**MCM2 (DNA replication licensing factor MCM2) in Saccharomyces cerevisiae [P29469]**

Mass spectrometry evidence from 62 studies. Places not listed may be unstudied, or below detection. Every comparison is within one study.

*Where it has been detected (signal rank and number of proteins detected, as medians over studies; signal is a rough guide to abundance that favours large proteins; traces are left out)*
- cultured cells	rank 1700 of 3500 (51 studies, middle half 1200 to 1900)

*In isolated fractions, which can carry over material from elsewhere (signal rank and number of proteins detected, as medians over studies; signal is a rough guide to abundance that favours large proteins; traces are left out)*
- cultured cells, chromatin	rank 520 of 4300 (2 studies, 220 to 820)
- cultured cells, ribosomes	rank 390 of 1900 (1 study)
- cultured cells, nucleus	rank 680 of 3400 (1 study)

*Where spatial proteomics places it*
- nucleus	yeast cells

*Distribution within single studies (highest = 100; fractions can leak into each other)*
- fractions of cultured cells: whole 100, carbonate-washed membranes 56, ER membranes, Rtn1 immunoisolation 51, crude membranes 48

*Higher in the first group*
- 37 °C for 30 min then recovery at 25 °C vs 25 °C [soluble fraction of Saccharomyces cerevisiae cultures]: 2.2x (n=3)
- Hsf1 depletion with Msn2/Msn4 deletion vs wild type, at 37 °C for 60 min [Saccharomyces cerevisiae cells]: 3.1x (n=3)
- 42 °C for 30 min vs 25 °C, Hsf1-depleted Msn2/4-deleted cells [Saccharomyces cerevisiae anchor-away strain cells]: 2.4x (n=3)
- Hsf1 depletion with Msn2/Msn4 deletion vs control strain, at 37 °C for 30 min [Saccharomyces cerevisiae anchor-away strain cells]: 1.7x (n=3)

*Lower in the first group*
- 46 °C for 10 min vs 25 °C [soluble fraction of Saccharomyces cerevisiae cultures]: 5.1x (n=3)
- 46 °C for 30 min vs 25 °C [soluble fraction of Saccharomyces cerevisiae cultures]: 9x (n=3)
- Zeocin vs untreated, in wild-type cells [chromatin fraction of alpha-factor G1-arrested Saccharomyces cerevisiae cells]: 1.8x (n=3)
- 42 °C for 60 min vs 25 °C, wild type [Saccharomyces cerevisiae cells]: 2.7x (n=3)

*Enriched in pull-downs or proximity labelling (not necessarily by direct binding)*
- GFP-Sgt1 pull-down vs GFP alone, at 30 °C [anti-GFP pull-downs from Saccharomyces cerevisiae cells expressing GFP or GFP-Sgt1]: 2x (n=4)
- GFP-Psf2 pull-down vs untagged control, hydroxyurea-arrested S phase [anti-GFP pull-downs from Saccharomyces cerevisiae cells]: 18000x (n=3)
- ARS305 origin chromatin purification vs control strain purification [LexA affinity purifications of chromatin from G1-arrested Saccharomyces cerevisiae cells]: 5x (n=3)
- Mcm4-GFP pull-down vs untagged control, both untreated [GFP-trap pull-downs from Saccharomyces cerevisiae W303 cells]: 31x (n=4)
- Mcm4-GFP pull-down vs untagged control, both with MMS [GFP-trap pull-downs from Saccharomyces cerevisiae W303 cells]: 12x (n=3)

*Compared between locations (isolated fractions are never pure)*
- pellet vs supernatant fraction, unstressed [high-speed sedimentation fractions of cross-linked lysate of Saccharomyces cerevisiae cells expressing Myc-tagged Tpk3]: 2.3x higher (n=3)

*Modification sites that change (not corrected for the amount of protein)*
- S14 and/or S16 phosphorylation (P29469): starvation vs exponential growth [Saccharomyces cerevisiae BY4741 cells]: 8.8x higher (n=2)